## Homo sapiens RO60 (RNA-binding protein RO60) (entries 1 to 253 of 1013)

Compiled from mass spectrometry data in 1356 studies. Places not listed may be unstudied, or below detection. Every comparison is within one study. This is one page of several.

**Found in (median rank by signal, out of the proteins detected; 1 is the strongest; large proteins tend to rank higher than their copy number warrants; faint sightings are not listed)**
NT2-D1 cells — rank 57 of 4800 (1 study)
JJN-3 cells — rank 150 of 8400 (1 study)
differentiated neural progenitor cells — rank 180 of 5900 (1 study)
anterior lens capsule — rank 190 of 5500 (1 study)
THP-1 macrophages (Homo sapiens with Vaccinia virus) — rank 220 of 7200 (1 study)
MEL202 R625G-DEG cells — rank 250 of 7900 (1 study)
iPSC-derived neuronal cells — rank 250 of 7600 (1 study)
iPSC-derived endothelial cells — rank 260 of 6700 (1 study)
nasal mucosa — rank 250 of 4000 (1 study)
NCI-H929 cells — rank 370 of 8500 (1 study)
iPSC-derived astrocytes (Homo sapiens with JC polyomavirus) — rank 370 of 7600 (1 study)
prostate tumor orthograft (Homo sapiens with Mus musculus) — rank 230 of 3000 (1 study)
MCF7 and T47D cells — rank 390 of 7400 (1 study)
small airway — rank 230 of 2600 (1 study)
Flp-In 293 cells — rank 410 of 7700 (1 study)
synovial membrane — rank 400 of 7000 (1 study)
AGS cells — rank 350 of 5300 (3 studies, 330 to 1800)
lentoid bodies — rank 450 of 8700 (1 study)
LNCaP AI cells — rank 410 of 6700 (1 study)
Hep3B2.1-7 cells — rank 410 of 6600 (1 study)
pericytes — rank 420 of 6500 (1 study)
retinal pigment epithelium — rank 470 of 7100 (1 study)
WM239A cells — rank 480 of 7200 (1 study)
alveoli — rank 220 of 1400 (1 study)
NB1 cells — rank 540 of 8300 (2 studies, 380 to 700)
iPSC-derived neural cells — rank 550 of 8300 (1 study)
choroid plexus organoids — rank 480 of 6300 (1 study)
HFFF2 cells — rank 500 of 6700 (1 study)
patient-derived tumoroids — rank 510 of 6600 (1 study)
HFFF2 cells (Homo sapiens with Human betaherpesvirus 5) — rank 540 of 6800 (1 study)
MRC-5 cells (Homo sapiens with Simian adenovirus Y25 with Severe acute respiratory syndrome coronavirus 2) — rank 500 of 5900 (1 study)
epithelium overlying fibroblastic foci — rank 330 of 2500 (1 study)
OCI-Ly1 cells — rank 590 of 7900 (1 study)
astrocytes (Homo sapiens with Severe acute respiratory syndrome coronavirus 2) — rank 500 of 5600 (1 study)
urothelial cells — rank 590 of 7500 (1 study)
stem cell-derived cardiomyocyte aggregates — rank 430 of 4000 (1 study)
urothelial cells (Homo sapiens with BK polyomavirus) — rank 600 of 7500 (1 study)
SK-HEP-1 cells — rank 420 of 3600 (1 study)
iPSC-derived retinal pigment epithelium — rank 610 of 7600 (1 study)
cultured breast cell line — rank 590 of 6900 (1 study)
pancreatic neuroendocrine neoplasm — rank 590 of 7000 (1 study)
astrocytes (Homo sapiens with Human immunodeficiency virus 1 with Severe acute respiratory syndrome coronavirus 2) — rank 550 of 5600 (1 study)
WaGa cells (Homo sapiens with Merkel cell polyomavirus) — rank 480 of 4200 (1 study)
BxPC-3 cells — rank 430 of 3300 (3 studies, 430 to 1600)
fibroblasts (Homo sapiens with Murine respirovirus) — rank 650 of 7300 (1 study)
T-ALL cells — rank 670 of 7500 (1 study)
mammary epithelial and breast cancer cell lines — rank 510 of 4300 (1 study)
osteosarcoma cells — rank 650 of 7100 (1 study)
1321N1 cells — rank 810 of 11000 (1 study)
cancer-associated fibroblasts — rank 640 of 6700 (2 studies, 500 to 780)
T2 cells — rank 540 of 4700 (1 study)
CHME3 cells — rank 480 of 3800 (1 study)
ovarian clear cell carcinoma cells — rank 620 of 6100 (1 study)
tumor — rank 630 of 6200 (1 study)
C3A cells — rank 470 of 3400 (1 study)
HEL92.1.7 cells — rank 620 of 5800 (1 study)
U1 cells (Homo sapiens with Human immunodeficiency virus 1) — rank 660 of 6400 (1 study)
SU-DIPGXIII cells — rank 420 of 2600 (1 study)
MEG-01 cells — rank 700 of 7300 (2 studies, 630 to 780)
LUHMES cells — rank 570 of 4700 (2 studies, 480 to 660)
cancer cell lines — rank 690 of 6900 (2 studies, 650 to 730)
PeTa cells — rank 500 of 3700 (1 study)
MD55A3 cells — rank 730 of 7700 (1 study)
HFFF-TERT fibroblasts (Homo sapiens with Human betaherpesvirus 5) — rank 700 of 7000 (2 studies, 540 to 860)
colorectal cancer organoids — rank 660 of 6200 (3 studies, 510 to 1900)
KM12L4a cells — rank 630 of 5600 (1 study)
pancreatic duct-like organoids — rank 550 of 4200 (1 study)
kidney tubular epithelial cells — rank 820 of 9200 (1 study)
cartilage chondrocytes — rank 470 of 3100 (1 study)
HEK293 Flp-In cells — rank 790 of 8400 (1 study)
Ewing sarcoma xenograft tumors (Homo sapiens with Mus musculus) — rank 640 of 5600 (1 study)
SK-MEL-147 cells — rank 770 of 8000 (1 study)
articular chondrocytes — rank 740 of 7200 (1 study)
MDA-MB-231-LM2 cells — rank 650 of 5600 (1 study)
92-1 cells — rank 470 of 2900 (1 study)
BT40 cells — rank 600 of 4600 (1 study)
MKL-1 cells (Homo sapiens with Merkel cell polyomavirus) — rank 550 of 3900 (1 study)
pleura — rank 660 of 5500 (1 study)
cardiac organoids — rank 640 of 5200 (2 studies, 570 to 710)
K029A cells — rank 720 of 6600 (1 study)
pluripotent stem cell-derived neurons — rank 560 of 4100 (1 study)
UPMD2 cells — rank 500 of 3200 (1 study)
skin tumor — rank 720 of 6500 (1 study)
prostate cancer organoids — rank 750 of 7100 (1 study)
neural progenitor cells — rank 680 of 5700 (5 studies, 590 to 1400)
osteoblasts — rank 760 of 7100 (1 study)
double-positive cells — rank 680 of 5800 (1 study)
LS180 cells — rank 940 of 11000 (1 study)
LGG275 astrocytoma cells — rank 660 of 5300 (1 study)
lymph node perfusate — rank 350 of 1500 (1 study)
SNU-423 cells — rank 740 of 6600 (1 study)
Ishikawa cells — rank 670 of 5400 (2 studies, 600 to 750)
low-grade serous ovarian cancer cells — rank 540 of 3400 (1 study)
mesangial cells — rank 760 of 6800 (1 study)
COR-L24 cells — rank 860 of 8500 (1 study)
renal proximal tubular epithelial cells (Homo sapiens with BK polyomavirus) — rank 810 of 7500 (1 study)
HFFF-TERT fibroblasts — rank 770 of 6900 (2 studies, 750 to 800)
renal proximal tubular epithelial cells — rank 810 of 7500 (1 study)
pericytes (Homo sapiens with Human immunodeficiency virus 1 with Severe acute respiratory syndrome coronavirus 2) — rank 760 of 6500 (1 study)
MRC-5 cells — rank 650 of 4700 (2 studies, 490 to 810)
lymphoma cell lines — rank 910 of 9100 (1 study)
HFFF-TERT fibroblasts (Homo sapiens with Vaccinia virus) — rank 800 of 6900 (2 studies, 790 to 810)
T-REx-293 cells — rank 810 of 7100 (2 studies, 720 to 890)
embryoid bodies — rank 820 of 7200 (1 study)
cervical squamous cell carcinoma cells — rank 770 of 6300 (1 study)
colon cancer cells — rank 760 of 6100 (1 study)
293T cells (Homo sapiens with Severe acute respiratory syndrome coronavirus 2) — rank 850 of 7600 (1 study)
SK-N-BE(2) cells (Homo sapiens with Human alphaherpesvirus 3) — rank 730 of 5600 (1 study)
cortical organoids — rank 680 of 4900 (4 studies, 390 to 1000)
ME-1 cells — rank 740 of 5800 (1 study)
OPM-2 cells — rank 880 of 8100 (1 study)
MNT-1 cells — rank 750 of 5800 (2 studies, 490 to 1000)
NCI-H660 cells — rank 970 of 9500 (1 study)
BT-549 cells — rank 770 of 5900 (4 studies, 400 to 1600)
sputum — rank 510 of 2600 (1 study)
tonsil — rank 710 of 5000 (1 study)
induced neurons — rank 770 of 5900 (5 studies, 580 to 1200)
pericytes (Homo sapiens with Severe acute respiratory syndrome coronavirus 2) — rank 820 of 6500 (1 study)
neurons — rank 770 of 5800 (1 study)
diffuse intrinsic pontine glioma cells — rank 520 of 2600 (1 study)
honeycomb cyst airway — rank 610 of 3500 (1 study)
chronic lymphocytic leukemia cells — rank 630 of 3800 (3 studies, 510 to 1000)
NLF cells — rank 610 of 3600 (1 study)
LP-1 cells — rank 940 of 8100 (1 study)
giant cell tumor of bone cells — rank 880 of 7000 (1 study)
teratoma — rank 610 of 3400 (1 study)
fibroblasts (Homo sapiens with Human betaherpesvirus 5) — rank 870 of 6900 (1 study)
D283 Med cells — rank 1000 of 9600 (1 study)
RC-K8 cells — rank 930 of 7800 (1 study)
imBMEP-A cells — rank 620 of 3500 (1 study)
neuroblastoma cells — rank 650 of 3800 (1 study)
differentiated neurons — rank 600 of 3200 (1 study)
endothelial cells — rank 700 of 4300 (1 study)
glioblastoma tumor — rank 600 of 3100 (1 study)
bone marrow mesenchymal stem cells — rank 800 of 5500 (2 studies, 790 to 800)
hTERT RPE-1 cells — rank 910 of 7100 (3 studies, 840 to 1100)
KMS-34 cells — rank 740 of 4700 (1 study)
retina — rank 690 of 4100 (2 studies, 540 to 850)
cerebral organoids — rank 800 of 5400 (9 studies, middle half 670 to 990)
midbrain organoids — rank 720 of 4400 (2 studies, 700 to 730)
brain organoids (Homo sapiens with Oropouche virus) — rank 780 of 5200 (1 study)
CD34+ hematopoietic stem/progenitor cells — rank 910 of 7000 (1 study)
PSN1 cells — rank 1000 of 8900 (1 study)
myoblasts (Homo sapiens with Zika virus) — rank 620 of 3300 (1 study)
UPMM3 cells — rank 620 of 3200 (1 study)
QBI-293 cells — rank 920 of 7000 (1 study)
SK-N-BE(2)-C cells — rank 750 of 4700 (1 study)
vertebra bone marrow — rank 810 of 5400 (1 study)
iPSC-derived midbrain progenitor cells — rank 900 of 6700 (1 study)
ARPE-19 cells — rank 900 of 6600 (2 studies, 680 to 1100)
medulloblastoma — rank 970 of 7700 (2 studies, 760 to 1200)
myoblasts — rank 570 of 2700 (2 studies, 540 to 610)
CD4+CCR6+ T cells — rank 780 of 5000 (1 study)
iPSC-derived dopaminergic neurons — rank 1000 of 8800 (1 study)
A549 cells (Homo sapiens with Simian adenovirus Y25 with Severe acute respiratory syndrome coronavirus 2) — rank 890 of 6400 (1 study)
293T cells — rank 830 of 5400 (2 studies, 810 to 850)
iPSC-derived podocytes — rank 660 of 3400 (1 study)
B cells — rank 750 of 4400 (2 studies, 280 to 1200)
liver endothelial cells — rank 1000 of 8400 (1 study)
organotypic epidermis — rank 930 of 6700 (1 study)
placenta barrier model — rank 960 of 7000 (1 study)
glioma stem cells — rank 960 of 7000 (3 studies, 760 to 980)
SW1990 cells — rank 960 of 7000 (1 study)
blood outgrowth endothelial cells — rank 1000 of 8300 (1 study)
brain — rank 830 of 5100 (3 studies, 360 to 1600)
TEX cells — rank 950 of 6800 (1 study)
melanoma — rank 990 of 7300 (3 studies, 910 to 1200)
ovarian carcinoma — rank 770 of 4400 (1 study)
ventricular zone — rank 590 of 2600 (1 study)
upper respiratory tract swabs (Homo sapiens with Severe acute respiratory syndrome coronavirus 2) — rank 410 of 1200 (1 study)
carotid artery — rank 540 of 2200 (1 study)
mammary xenograft tumor (Homo sapiens with Mus musculus) — rank 1100 of 8100 (1 study)
RKO cells — rank 880 of 5600 (8 studies, middle half 780 to 1100)
fibroblasts (Homo sapiens with human cytomegalovirus) — rank 950 of 6600 (1 study)
SET-2 cells — rank 900 of 5900 (1 study)
iPSC-derived myoblasts — rank 890 of 5700 (1 study)
RPMI-8226 cells — rank 930 of 6200 (2 studies, 750 to 1100)
neural stem cell spheroids — rank 610 of 2600 (1 study)
breast tumor — rank 720 of 3700 (8 studies, middle half 670 to 1100)
synovial fibroblasts — rank 920 of 6000 (1 study)
UPMM2 cells — rank 650 of 3000 (1 study)
Merkel cell carcinoma xenograft tumor (Homo sapiens with Mus musculus) — rank 1200 of 11000 (1 study)
SH-SY5Y cells — rank 1000 of 7100 (15 studies, middle half 880 to 1300)
iPSC-derived microglia — rank 960 of 6500 (3 studies, 880 to 2000)
naive T cells — rank 880 of 5400 (1 study)
right atrial appendage — rank 750 of 3900 (1 study)
patient-derived glioblastoma cells — rank 770 of 4100 (1 study)
LM2 cells — rank 1000 of 7400 (1 study)
K562 cells — rank 930 of 5800 (23 studies, middle half 730 to 1200)
peripheral blood leukemia cells — rank 910 of 5600 (3 studies, 810 to 1100)
bronchial epithelial cells (Homo sapiens with Severe acute respiratory syndrome-related coronavirus) — rank 900 of 5400 (1 study)
SK-N-BE(2) cells — rank 980 of 6600 (2 studies, 750 to 1200)
kidney organoids — rank 760 of 3800 (2 studies, 580 to 940)
PNT1A cells — rank 890 of 5300 (1 study)
HFFF-TERT fibroblasts (Homo sapiens with human cytomegalovirus) — rank 930 of 5800 (1 study)
lung endothelial cells — rank 1100 of 8500 (1 study)
SCaBER cells — rank 900 of 5400 (1 study)
RD cells — rank 1100 of 7700 (2 studies, 980 to 1200)
iPSC-derived cardiomyocyte differentiation culture — rank 810 of 4400 (1 study)
aortic endothelial cells — rank 970 of 6100 (2 studies, 770 to 1200)
glioblastoma stem cells — rank 720 of 3400 (1 study)
A549-ACE2 cells — rank 930 of 5700 (3 studies, 820 to 1900)
iPSC-derived neurons — rank 1000 of 6800 (6 studies, 650 to 2200)
kidney endothelial cells — rank 1100 of 8500 (1 study)
memory T cells — rank 920 of 5500 (1 study)
A673 cells — rank 950 of 5900 (2 studies, 570 to 1300)
OECM-1 cells — rank 1000 of 6700 (1 study)
brain endothelial cells — rank 1200 of 8500 (1 study)
HUVEC — rank 970 of 6000 (7 studies, 450 to 1200)
stem cell-derived cerebral organoids — rank 930 of 5600 (1 study)
nasal epithelium ALI culture — rank 820 of 4300 (1 study)
A549-ACE2 cells (Homo sapiens with Severe acute respiratory syndrome coronavirus 2) — rank 950 of 5700 (3 studies, 810 to 1900)
urothelial tumor cells — rank 770 of 3700 (1 study)
KURAMOCHI cells — rank 900 of 5100 (1 study)
HEK293T cells — rank 910 of 5200 (47 studies, middle half 710 to 1100)
NT2 cells — rank 980 of 6100 (2 studies, 800 to 1200)
iPSC-derived cortical neurons — rank 930 of 5500 (2 studies, 830 to 1000)
heart left ventricle — rank 1000 of 6800 (2 studies, 980 to 1100)
RD cells (Homo sapiens with Enterovirus A71) — rank 650 of 2600 (1 study)
A375 cells — rank 970 of 5800 (13 studies, middle half 720 to 1200)
UT-7 cells — rank 980 of 5900 (1 study)
tumor pericytes — rank 960 of 5600 (1 study)
skull bone marrow — rank 850 of 4300 (1 study)
HUVEC-CS cells — rank 990 of 5900 (1 study)
cardiac endothelial cells — rank 1200 of 8400 (1 study)
AMO-1 cells — rank 950 of 5300 (1 study)
bronchial epithelial cells (Homo sapiens with Severe acute respiratory syndrome coronavirus 2) — rank 960 of 5400 (1 study)
Ramos cells — rank 880 of 4500 (5 studies, 750 to 1300)
CD8+ T cell clones — rank 700 of 2800 (1 study)
THP-1 macrophages — rank 910 of 4800 (9 studies, middle half 700 to 1200)
urothelial tumoroids — rank 810 of 3800 (1 study)
HL-60 cells — rank 890 of 4500 (6 studies, 680 to 2000)
HMC3 cells — rank 1200 of 8100 (2 studies, 920 to 1500)
A375R cells — rank 1000 of 5600 (1 study)
CD3+ T cells — rank 740 of 3100 (1 study)
SK-N-SH cells (Homo sapiens with Severe acute respiratory syndrome coronavirus 2) — rank 900 of 4600 (1 study)
GSC456 glioblastoma stem cells — rank 1100 of 7000 (1 study)
AsPC-1 cells — rank 840 of 4000 (3 studies, 840 to 1500)
H4 cells — rank 950 of 5100 (1 study)
nasal epithelium ALI culture (Homo sapiens with Severe acute respiratory syndrome coronavirus 2) — rank 880 of 4300 (1 study)
neural stem cells — rank 1200 of 8400 (2 studies, 1200 to 1300)
MOLT-4 cells — rank 1000 of 5600 (2 studies, 980 to 1000)
SK-MEL-2 cells — rank 1100 of 6600 (1 study)
differentiated SH-SY5Y cells — rank 490 of 1300 (1 study)
medulloblastoma tumor — rank 1200 of 8300 (1 study)
pancreatic β-like cell spheroids — rank 650 of 2400 (1 study)
BT-474 cells — rank 1000 of 5800 (4 studies, 650 to 1100)
Calu-3 cells (Homo sapiens with Severe acute respiratory syndrome coronavirus 2) — rank 1200 of 7400 (4 studies, 700 to 1700)
LNCaP cells — rank 950 of 5000 (8 studies, middle half 840 to 1100)
TT cells — rank 1200 of 8100 (1 study)
sweat — rank 410 of 920 (2 studies)
iPSC-derived astrocytes — rank 1100 of 6800 (4 studies, 550 to 1200)
coronary artery endothelial cells — rank 850 of 3900 (4 studies, 790 to 1700)